Title: Slc23a2, Solute carrier family 23 member 2 in Rattus norvegicus [Q9WTW8]

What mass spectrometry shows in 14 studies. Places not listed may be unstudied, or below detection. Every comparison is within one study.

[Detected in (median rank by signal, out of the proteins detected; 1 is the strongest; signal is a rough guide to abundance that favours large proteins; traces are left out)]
- INS-1 832/13 cells — rank 2100 of 3200 (1 study)
- lateral septum — rank 2500 of 3800 (1 study)
- hippocampus — rank 4100 of 8500 (2 studies, 3100 to 5200)
- NR8383 cells — rank 3700 of 6000 (1 study)
- spinal cord — rank 3700 of 5700 (2 studies, 2900 to 4600)
- neurointermediate lobe of pituitary — rank 4300 of 7300 (2 studies, 3800 to 4900)
- bone marrow mesenchymal stromal cells — rank 4500 of 7300 (1 study)

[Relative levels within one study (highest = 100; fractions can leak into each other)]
- angiotumoroids 100, microvascular fragment spheroids 45, tumor cell spheroids 18

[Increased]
- angiotumoroids of primary rat breast tumor cells co-cultured with adipose-derived microvascular fragments in low-attachment culture vs spheroids of primary rat breast tumor cells grown in low-attachment culture; angiotumoroid (tumor cells plus microvascular fragments) vs tumor cell spheroid: 4× (n=4)
- angiotumoroids of primary rat breast tumor cells co-cultured with adipose-derived microvascular fragments in low-attachment culture vs spheroids of rat adipose-derived microvascular fragments grown in low-attachment culture; angiotumoroid (tumor cells plus microvascular fragments) vs microvascular fragment spheroid: 2.2× (n=4)
- primary cells from DMBA-induced mammary tumours of female Wistar rats, expanded in culture; 3D spheroid culture vs 2D monolayer culture: 2× (n=5)

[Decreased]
- membrane-enriched fraction of rat L6 myoblast cell line differentiated into myotubes; 7-day myotubes vs undifferentiated myoblasts: 1.3× (n=3)

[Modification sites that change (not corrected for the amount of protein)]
- S77 phosphorylation (Q9WTW8): differentiated rat L6 myotubes; hyperosmotic stress vs untreated: 1.9× higher (n=3)
- S80 phosphorylation (Q9WTW8): differentiated rat L6 myotubes; hyperosmotic stress vs untreated: 1.8× higher (n=3)